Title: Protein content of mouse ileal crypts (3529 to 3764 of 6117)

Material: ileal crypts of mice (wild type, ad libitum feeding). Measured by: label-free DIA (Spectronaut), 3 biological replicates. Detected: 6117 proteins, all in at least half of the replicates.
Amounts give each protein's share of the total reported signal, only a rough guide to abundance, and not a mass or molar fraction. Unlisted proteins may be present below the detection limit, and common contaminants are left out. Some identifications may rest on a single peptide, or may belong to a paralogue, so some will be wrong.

Rank	Gene	Name	Abundance (ppm)	Found in
3529	Fblim1	Filamin-binding LIM protein 1	30	3/3
3530	Txnrd2	Thioredoxin reductase 2, mitochondrial	30	3/3
3531	Morf4l2	Mortality factor 4-like protein 2	30	3/3
3532	Pdk1	[Pyruvate dehydrogenase (acetyl-transferring)] kinase isozyme 1, mitochondrial	30	3/3
3533	Efr3a	Protein EFR3 homolog A	30	3/3
3534	Stx6	Syntaxin-6	30	3/3
3535	Tmem14c	Transmembrane protein 14C	30	3/3
3536	Rab32	Ras-related protein Rab-32	30	3/3
3537	Kcnn4	Intermediate conductance calcium-activated potassium channel protein 4	30	3/3
3538	Gvin1	Interferon-induced very large GTPase 1	30	3/3
3539	Abcg8	ATP-binding cassette sub-family G member 8	30	3/3
3540	Dab1	Disabled homolog 1	30	3/3
3541	Lsm5	U6 snRNA-associated Sm-like protein LSm5	30	3/3
3542	Cox17	Cytochrome c oxidase copper chaperone	30	3/3
3543	Spg7	Mitochondrial inner membrane m-AAA protease component paraplegin	30	3/3
3544	Ube3c	Ubiquitin-protein ligase E3C	30	3/3
3545	Wtap	Pre-mRNA-splicing regulator WTAP	30	3/3
3546	Stard7	StAR-related lipid transfer protein 7, mitochondrial	30	3/3
3547	Gigyf2	GRB10-interacting GYF protein 2	30	3/3
3548	Slc4a7	Sodium bicarbonate cotransporter 3	30	3/3
3549	Kyat1	Kynurenine--oxoglutarate transaminase 1	30	3/3
3550	Pawr	PRKC apoptosis WT1 regulator protein	30	3/3
3551	Qsox2	Sulfhydryl oxidase 2	30	3/3
3552	Plk1	Serine/threonine-protein kinase PLK1	30	3/3
3553	Adgrg7	Adhesion G-protein coupled receptor G7	30	3/3
3554	Minpp1	Multiple inositol polyphosphate phosphatase 1	30	3/3
3555	Gpam	Glycerol-3-phosphate acyltransferase 1, mitochondrial	30	3/3
3556	Nhsl3	NHS-like protein 3	30	3/3
3557	Cox19	Cytochrome c oxidase assembly protein COX19	30	3/3
3558	Emc3	ER membrane protein complex subunit 3	30	3/3
3559	Sirt2	NAD-dependent protein deacetylase sirtuin-2	30	3/3
3560	Ly75	Lymphocyte antigen 75	30	3/3
3561	Pbk	Lymphokine-activated killer T-cell-originated protein kinase	30	3/3
3562	Msi2	RNA-binding protein Musashi homolog 2	30	3/3
3563	Pml	Protein PML	30	3/3
3564	Lonp2	Lon protease homolog 2, peroxisomal	30	3/3
3565	Wfs1	Wolframin	30	3/3
3566	Amfr	E3 ubiquitin-protein ligase AMFR	30	3/3
3567	Trip10	Cdc42-interacting protein 4	30	3/3
3568	Mcpt1	Mast cell protease 1	30	3/3
3569	Cd81	CD81 antigen	30	3/3
3570	Kpna6	Importin subunit alpha-7	30	3/3
3571	Rbks	Ribokinase	30	3/3
3572	H2-Ab1	H-2 class II histocompatibility antigen, A beta chain	30	3/3
3573	Rpf2	Ribosome production factor 2 homolog	30	3/3
3574	Ccs	Copper chaperone for superoxide dismutase	30	3/3
3575	Vars2	Valine--tRNA ligase, mitochondrial	30	3/3
3576	Ubr4	E3 ubiquitin-protein ligase UBR4	30	3/3
3577	Q8WUR0	Protein C19orf12 homolog	30	3/3
3578	Hopx	Homeodomain-only protein	30	3/3
3579	Agpat3	1-acyl-sn-glycerol-3-phosphate acyltransferase gamma	30	3/3
3580	Spink1	Serine protease inhibitor Kazal-type 1	30	3/3
3581	Plekha2	Pleckstrin homology domain-containing family A member 2	30	3/3
3582	Mtmr1	Phosphatidylinositol-3-phosphate phosphatase MTMR1	30	3/3
3583	Fastkd2	FAST kinase domain-containing protein 2, mitochondrial	30	3/3
3584	Fdft1	Squalene synthase	29	3/3
3585	Spart	Spartin	29	3/3
3586	Mvd	Diphosphomevalonate decarboxylase	29	3/3
3587	Rab11fip1	Rab11 family-interacting protein 1	29	3/3
3588	Lsm14b	Protein LSM14 homolog B	29	3/3
3589	Tyms	Thymidylate synthase	29	3/3
3590	Crot	Peroxisomal carnitine O-octanoyltransferase	29	3/3
3591	Nelfb	Negative elongation factor B	29	3/3
3592	Cgas	Cyclic GMP-AMP synthase	29	3/3
3593	Akap9	A-kinase anchor protein 9	29	3/3
3594	Las1l	Ribosomal biogenesis protein LAS1L	29	3/3
3595	Fam98a	Protein FAM98A	29	3/3
3596	Blmh	Bleomycin hydrolase	29	3/3
3597	Golt1a	Vesicle transport protein GOT1A	29	3/3
3598	Nubpl	Iron-sulfur cluster transfer protein NUBPL	29	3/3
3599	Ankmy2	Ankyrin repeat and MYND domain-containing protein 2	29	3/3
3600	Ahsg	Alpha-2-HS-glycoprotein	29	3/3
3601	Map2k3	Dual specificity mitogen-activated protein kinase kinase 3	29	3/3
3602	Cobl	Protein cordon-bleu	29	3/3
3603	Slc35a1	CMP-sialic acid transporter	29	3/3
3604	Cr1l	Complement component receptor 1-like protein	29	3/3
3605	Elmod2	ELMO domain-containing protein 2	29	3/3
3606	Plbd2	Putative phospholipase B-like 2	29	3/3
3607	Ppp1r14b	Protein phosphatase 1 regulatory subunit 14B	29	3/3
3608	Nrdc	Nardilysin	29	3/3
3609	Rrp12	RRP12-like protein	29	3/3
3610	Tfip11	Tuftelin-interacting protein 11	29	3/3
3611	Polr2g	DNA-directed RNA polymerase II subunit RPB7	29	3/3
3612	Akr1e2	1,5-anhydro-D-fructose reductase	29	3/3
3613	Ddx54	ATP-dependent RNA helicase DDX54	29	3/3
3614	Tprn	Taperin	29	3/3
3615	Golga4	Golgin subfamily A member 4	29	3/3
3616	Psmg3	Proteasome assembly chaperone 3	29	3/3
3617	Nhlrc3	NHL repeat-containing protein 3	29	3/3
3618	Chd1	Chromodomain-helicase-DNA-binding protein 1	29	3/3
3619	Dhx30	ATP-dependent RNA helicase DHX30	29	3/3
3620	Cwf19l1	CWF19-like protein 1	29	3/3
3621	Med8	Mediator of RNA polymerase II transcription subunit 8	29	3/3
3622	Abr	Active breakpoint cluster region-related protein	29	3/3
3623	Epb41l4b	Band 4.1-like protein 4B	29	3/3
3624	Smndc1	Survival of motor neuron-related-splicing factor 30	29	3/3
3625	Pola2	DNA polymerase alpha subunit B	29	3/3
3626	Ggnbp2	Gametogenetin-binding protein 2	29	3/3
3627	Pla2g12b	Group XIIB secretory phospholipase A2-like protein	29	3/3
3628	Skap2	Src kinase-associated phosphoprotein 2	29	3/3
3629	Tnfrsf26	Tumor necrosis factor receptor superfamily member 26	29	3/3
3630	Vrk3	Serine/threonine-protein kinase VRK3	29	3/3
3631	Srd5a3	Polyprenal reductase	29	3/3
3632	Kif1a/Kif1b	Kinesin-like protein KIF1A	29	3/3
3633	Arhgap18	Rho GTPase-activating protein 18	29	3/3
3634	Pet117	Protein PET117 homolog, mitochondrial	29	3/3
3635	Bco2	Carotenoid-cleaving dioxygenase, mitochondrial	29	3/3
3636	Exosc7	Exosome complex exonuclease RRP42	29	3/3
3637	Ptgfrn	Prostaglandin F2 receptor negative regulator	29	3/3
3638	Cdkn2aip	CDKN2A-interacting protein	29	3/3
3639	Hdac2	Histone deacetylase 2	29	3/3
3640	Chst4	Carbohydrate sulfotransferase 4	29	3/3
3641	Ccdc183	Coiled-coil domain-containing protein 183	29	3/3
3642	Man2b2	Epididymis-specific alpha-mannosidase	29	3/3
3643	Zdhhc3	Palmitoyltransferase ZDHHC3	29	3/3
3644	Nceh1	Neutral cholesterol ester hydrolase 1	29	3/3
3645	Esrp2	Epithelial splicing regulatory protein 2	29	3/3
3646	Fabp5	Fatty acid-binding protein 5	29	3/3
3647	Capg	Macrophage-capping protein	29	3/3
3648	Utp15	U3 small nucleolar RNA-associated protein 15 homolog	29	3/3
3649	Cnot2	CCR4-NOT transcription complex subunit 2	29	3/3
3650	Mmaa	Methylmalonic aciduria type A homolog, mitochondrial	29	3/3
3651	Stambp	STAM-binding protein	29	3/3
3652	Myef2	Myelin expression factor 2	29	3/3
3653	Snx27	Sorting nexin-27	29	3/3
3654	Smad4	Mothers against decapentaplegic homolog 4	29	3/3
3655	Grtp1	Growth hormone-regulated TBC protein 1	29	3/3
3656	Tmem33	Transmembrane protein 33	29	3/3
3657	Vps28	Vacuolar protein sorting-associated protein 28 homolog	29	3/3
3658	Mrpl34	Large ribosomal subunit protein bL34m	29	3/3
3659	Pop5	Ribonuclease P/MRP protein subunit POP5	29	3/3
3660	Hint3	Adenosine 5'-monophosphoramidase HINT3	29	3/3
3661	Arhgap12	Rho GTPase-activating protein 12	29	3/3
3662	Hspa1a	Heat shock 70 kDa protein 1A	29	2/3
3663	Tubgcp3	Gamma-tubulin complex component 3	29	3/3
3664	Bid	BH3-interacting domain death agonist	29	3/3
3665	Wwox	WW domain-containing oxidoreductase	29	2/3
3666	Nfrkb	Nuclear factor related to kappa-B-binding protein	29	3/3
3667	Shtn1	Shootin-1	29	3/3
3668	Pip5k1b	Phosphatidylinositol 4-phosphate 5-kinase type-1 beta	29	2/3
3669	Fam114a1	Protein Noxp20	29	3/3
3670	Aip	AH receptor-interacting protein	29	3/3
3671	Pard6b	Partitioning defective 6 homolog beta	29	3/3
3672	Erlin1	Erlin-1	29	3/3
3673	Pcid2	PCI domain-containing protein 2	28	3/3
3674	Fam210a	Protein FAM210A	28	3/3
3675	Mre11	Double-strand break repair protein MRE11	28	3/3
3676	Ankrd17	Ankyrin repeat domain-containing protein 17	28	3/3
3677	Rab5if	GEL complex subunit OPTI	28	3/3
3678	Nxf1	Nuclear RNA export factor 1	28	3/3
3679	Prkab1	5'-AMP-activated protein kinase subunit beta-1	28	3/3
3680	Specc1	Cytospin-B	28	3/3
3681	Tmem186	Transmembrane protein 186	28	3/3
3682	Ercc3	General transcription and DNA repair factor IIH helicase/translocase subunit XPB	28	3/3
3683	Dclk1	Serine/threonine-protein kinase DCLK1	28	3/3
3684	Syk	Tyrosine-protein kinase SYK	28	3/3
3685	Birc5	Baculoviral IAP repeat-containing protein 5	28	3/3
3686	Sec16b	Protein transport protein Sec16B	28	3/3
3687	Tma7	Translation machinery-associated protein 7	28	3/3
3688	Tpd52l1	Tumor protein D53	28	3/3
3689	Peak1	Inactive tyrosine-protein kinase PEAK1	28	3/3
3690	Ncoa6	Nuclear receptor coactivator 6	28	3/3
3691	Cd82	CD82 antigen	28	3/3
3692	Tor1a	Torsin-1A	28	3/3
3693	Parg	Poly(ADP-ribose) glycohydrolase	28	3/3
3694	Insr	Insulin receptor	28	3/3
3695	Mgat5	Alpha-1,6-mannosylglycoprotein 6-beta-N-acetylglucosaminyltransferase A	28	3/3
3696	Uckl1	Uridine-cytidine kinase-like 1	28	3/3
3697	Cftr	Cystic fibrosis transmembrane conductance regulator	28	3/3
3698	Tmem63a	Mechanosensitive cation channel TMEM63A	28	3/3
3699	Septin5	Septin-5	28	3/3
3700	Hdac3	Histone deacetylase 3	28	3/3
3701	Mtm1	Myotubularin	28	3/3
3702	Kiaa2013	Uncharacterized protein KIAA2013	28	3/3
3703	Ptdss2	Phosphatidylserine synthase 2	28	3/3
3704	Rreb1	Ras-responsive element-binding protein 1	28	3/3
3705	Eef1e1	Eukaryotic translation elongation factor 1 epsilon-1	28	3/3
3706	Tpmt	Thiopurine S-methyltransferase	28	3/3
3707	P01648	Ig kappa chain V-V region HP 91A3	28	3/3
3708	Trip13	Pachytene checkpoint protein 2 homolog	28	3/3
3709	Abcc1	Multidrug resistance-associated protein 1	28	3/3
3710	Stam2	Signal transducing adapter molecule 2	28	3/3
3711	Nenf	Neudesin	28	3/3
3712	Surf6	Surfeit locus protein 6	28	3/3
3713	Vamp4	Vesicle-associated membrane protein 4	28	3/3
3714	Mcmbp	Mini-chromosome maintenance complex-binding protein	28	3/3
3715	Kifc1	Kinesin-like protein KIFC1	28	3/3
3716	Scyl1	N-terminal kinase-like protein	28	3/3
3717	Cdk6	Cyclin-dependent kinase 6	28	3/3
3718	Senp3	Sentrin-specific protease 3	28	3/3
3719	Pex5	Peroxisomal targeting signal 1 receptor	28	3/3
3720	Arhgef1	Rho guanine nucleotide exchange factor 1	28	3/3
3721	Gatc	Glutamyl-tRNA(Gln) amidotransferase subunit C, mitochondrial	28	3/3
3722	Nrf1	Nuclear respiratory factor 1	28	3/3
3723	Hpf1	Histone PARylation factor 1	28	3/3
3724	Tbl1x	F-box-like/WD repeat-containing protein TBL1X	28	3/3
3725	Apoh	Beta-2-glycoprotein 1	28	3/3
3726	Dnajb6	DnaJ homolog subfamily B member 6	28	3/3
3727	Acadsb	Short/branched chain specific acyl-CoA dehydrogenase, mitochondrial	28	3/3
3728	Cog8	Conserved oligomeric Golgi complex subunit 8	28	3/3
3729	Polr1h	DNA-directed RNA polymerase I subunit RPA12	28	3/3
3730	Tssc4	U5 small nuclear ribonucleoprotein TSSC4	28	3/3
3731	Prpsap2	Phosphoribosyl pyrophosphate synthase-associated protein 2	28	3/3
3732	Tmub1	Transmembrane and ubiquitin-like domain-containing protein 1	28	3/3
3733	Gpx4	Phospholipid hydroperoxide glutathione peroxidase GPX4	28	3/3
3734	Stk39	STE20/SPS1-related proline-alanine-rich protein kinase	28	3/3
3735	Vps13a	Intermembrane lipid transfer protein VPS13A	28	3/3
3736	Fmo4	Dimethylaniline monooxygenase [N-oxide-forming] 4	28	3/3
3737	Tomm34	Mitochondrial import receptor subunit TOM34	28	3/3
3738	Exph5	Exophilin-5	28	3/3
3739	Cdca8	Borealin	28	3/3
3740	St3gal6	Type 2 lactosamine alpha-2,3-sialyltransferase	28	3/3
3741	Iws1	Protein IWS1 homolog	28	3/3
3742	Xrcc6	X-ray repair cross-complementing protein 6	28	3/3
3743	Tmem65	Transmembrane protein 65	28	3/3
3744	Naa25	N-alpha-acetyltransferase 25, NatB auxiliary subunit	27	3/3
3745	Plekhg3	Pleckstrin homology domain-containing family G member 3	27	3/3
3746	Med1	Mediator of RNA polymerase II transcription subunit 1	27	3/3
3747	Ephb4	Ephrin type-B receptor 4	27	3/3
3748	Pgap3	GPI-specific phospholipase A2-like PGAP3	27	3/3
3749	Rnf128	E3 ubiquitin-protein ligase RNF128	27	3/3
3750	Lrrfip1	Leucine-rich repeat flightless-interacting protein 1	27	3/3
3751	Sccpdh	Saccharopine dehydrogenase-like oxidoreductase	27	3/3
3752	Cnpy4	Protein canopy homolog 4	27	3/3
3753	Tbcd	Tubulin-specific chaperone D	27	3/3
3754	Cldn2	Claudin-2	27	3/3
3755	Ces1d	Carboxylesterase 1D	27	3/3
3756	Ube2v2	Ubiquitin-conjugating enzyme E2 variant 2	27	3/3
3757	Ube2f	NEDD8-conjugating enzyme UBE2F	27	3/3
3758	Nudt4	Diphosphoinositol polyphosphate phosphohydrolase 2	27	3/3
3759	Tmem51	Transmembrane protein 51	27	3/3
3760	Ntan1	Protein N-terminal asparagine amidohydrolase	27	3/3
3761	Gmpr2	GMP reductase 2	27	3/3
3762	Pctp	Phosphatidylcholine transfer protein	27	3/3
3763	Armc1	Armadillo repeat-containing protein 1	27	3/3
3764	Slc25a32	Solute carrier family 25 member 32	27	3/3